# Drosophila melanogaster sdk (Protein sidekick)

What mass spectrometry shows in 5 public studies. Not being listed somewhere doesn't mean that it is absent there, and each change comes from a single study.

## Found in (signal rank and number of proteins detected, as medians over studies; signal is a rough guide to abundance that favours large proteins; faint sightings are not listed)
  head | #2800 of 5800 (2 studies, 1400 to 4200)
  prepupa | #3200 of 6900 (1 study)
  larva | #3300 of 5100 (2 studies, 3200 to 3500)

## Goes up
  POLγ exonuclease-deficient mtDNA mutator vs tamas wild-type control — fat body of third instar Drosophila melanogaster larvae — 4.2× (n=4)

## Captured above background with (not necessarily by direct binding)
  MIM-Emerald pull-down vs yw control pull-down — anti-GFP pull-downs from salivary glands of third instar Drosophila melanogaster larvae — 3.6× (n=4)